## Blood metabolite changes late in an insulin clamp in adolescents without PCOS (positive-mode LC-MS)

Control adolescents without polycystic ovary syndrome underwent an insulin clamp, in which insulin is infused and glucose is co-infused to hold blood glucose steady. EDTA blood taken 270 minutes into the clamp was compared with baseline blood. Insulin suppresses the release of fatty acids from adipose tissue and shifts fuel use away from fat oxidation.

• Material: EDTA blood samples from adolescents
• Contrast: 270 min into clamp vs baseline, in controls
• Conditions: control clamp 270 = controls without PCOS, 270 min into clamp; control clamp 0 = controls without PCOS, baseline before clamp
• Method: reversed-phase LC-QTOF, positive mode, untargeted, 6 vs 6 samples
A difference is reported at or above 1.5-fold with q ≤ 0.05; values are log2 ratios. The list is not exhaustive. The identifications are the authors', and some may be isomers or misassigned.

Of 72 compounds tested, 1 was higher and 3 lower in “control clamp 270” than in “control clamp 0”.

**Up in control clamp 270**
compound,log2_ratio,same_direction_in
dUMP,+1.3,6/6

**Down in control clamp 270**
molecule,log2_ratio,same_direction_in
Hexanoylcarnitine (tentative),-1.9,6/6
Alpha-linolenic acid,-1.8,6/6
Nicotinamide,-1.2,5/5

The falls in hexanoylcarnitine, a medium-chain acylcarnitine formed during fatty acid oxidation, and in alpha-linolenic acid fit reduced fat mobilisation under insulin.